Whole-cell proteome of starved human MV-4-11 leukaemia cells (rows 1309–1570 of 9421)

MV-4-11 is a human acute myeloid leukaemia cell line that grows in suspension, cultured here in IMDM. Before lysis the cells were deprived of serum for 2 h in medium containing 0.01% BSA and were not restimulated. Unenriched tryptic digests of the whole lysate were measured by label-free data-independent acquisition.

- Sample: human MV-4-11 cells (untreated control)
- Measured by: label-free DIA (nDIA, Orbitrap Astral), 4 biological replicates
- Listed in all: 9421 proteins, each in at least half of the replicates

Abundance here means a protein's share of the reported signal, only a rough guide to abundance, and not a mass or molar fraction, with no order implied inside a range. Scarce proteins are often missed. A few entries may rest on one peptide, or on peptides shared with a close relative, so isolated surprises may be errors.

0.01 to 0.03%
- ACTR3B
- ACY1
- ADAR
- AIF1
- ALDH1B1
- AP1M1
- AP2S1
- AP3D1
- AP3M1
- ARHGEF1
- ARHGEF6
- ARMT1
- ATL3
- ATP6V0D1
- ATP6V0D2
- ATP6V1E1
- ATXN2L
- BAZ1B
- BLVRA
- BRIX1
- CAND2
- CCDC124
- CD59
- CDC5L
- CDK2
- CDK9
- CDV3
- CES1
- CES1P1
- CHERP
- CIAPIN1
- CIRBP
- CLINT1
- CNOT1
- CNP
- COPS2
- COPS6
- CORO7
- COX6C
- CPSF3
- CPSF7
- CPT1A
- CROCC
- CSNK2B
- CSTF2
- CTNNA1
- CTSA
- CTSZ
- CYFIP1
- CYP51A1
- CYRIA
- CZIB
- DAP3
- DDX19A
- DDX23
- DDX42
- DHCR7
- DHFR
- DHFR2
- DKC1
- DNAJA3
- DNAJB11
- DNAJC3
- DNPH1
- DYNC1LI1
- EBNA1BP2
- EDC4
- EIF1AY
- EIF2A
- EIF4EBP1
- EIF4G3
- ELP3
- EMD
- EMG1
- EPHX1
- EPS15L1
- ERLIN1
- ERO1A
- EXOSC7
- FAM124A
- FBP2
- FIP1L1
- FKBP2
- FSCN1
- FXR2
- GADD45GIP1
- GBE1
- GFPT2
- GGCT
- GSPT2
- GYS1
- H1-0
- HAT1
- HDAC2
- HGH1
- HK2
- HM13
- HSPBP1
- HUWE1
- ITGB2
- IVD
- KDM1A
- LACTB2
- LAMTOR3
- LANCL1
- LMAN1
- LOC102724159
- LRRC40
- LSM12
- LSM2
- LSM6
- LSM7
- MBOAT7
- MEMO1
- METAP1
- METAP2
- MGST3
- MRPL1
- MRPL11
- MRPL19
- MRPL49
- MRPS23
- MRPS28
- MRPS34
- MSH2
- MSH6
- MTAP
- MTCH2
- MTHFD1L
- MTREX
- MX1
- NAA15
- NAXE
- NCBP2
- NCSTN
- NDRG1
- NDUFA9
- NDUFB9
- NDUFC2
- NDUFV1
- NLN
- NOL7
- NOMO2
- NPTN
- NSFL1C
- NSUN2
- NT5C2
- NUCB2
- NUP133
- NUP155
- OGDH
- OPA1
- OSBPL10
- PACSIN2
- PAXBP1
- PDXK
- PGM2
- PGP
- PLOD1
- PLP2
- PMPCA
- POLD1
- POLDIP2
- POLDIP3
- POLR2B
- PPME1
- PPP1CC
- PPP1R14B
- PPP3CB
- PPP4C
- PPP5C
- PPP6C
- PPT1
- PQBP1
- PRKACA
- PRKAR1A
- PRKAR2A
- PRPF31
- PRRC1
- PRRC2C
- PSIP1
- PSPH
- PTBP3
- PTGES2
- PTRHD1
- PUS1
- PYCR1
- QDPR
- RAB4B
- RAP1GDS1
- RAVER1
- RBM17
- RBM25
- RBM4B
- RBM8A
- RCN1
- RCSD1
- RFC4
- RFC5
- RGPD4
- RHEB
- RNASE2
- RPF2
- RRBP1
- RRP12
- RRS1
- RSU1
- SART3
- SEC13
- SEC61A2
- SEC63
- SELENOH
- SEPHS1
- SF3A2
- SF3B4
- SF3B6
- SLC16A3
- SLC25A13
- SLC44A1
- SMARCA4
- SMARCB1
- SMC1A
- SMC2
- SMC3
- SMC4
- SMNDC1
- SNAP91
- SNRPB2
- SNRPC
- SNX5
- SON
- SPI1
- SPN
- STK24
- STXBP2
- SUCLG2
- SUN2
- SYNGR2
- TANGO2
- TBL3
- TCERG1
- TESC
- TFAM
- THEM6
- THOC2
- TM9SF2
- TOMM70
- TYMP
- TYMS
- UBA3
- UBE2V2
- UQCRB
- UQCRQ
- USP7
- VBP1
- VTA1
- WAS
- WASHC5
- WBP11
- XPO5
- YTHDF3
- ZC3HAV1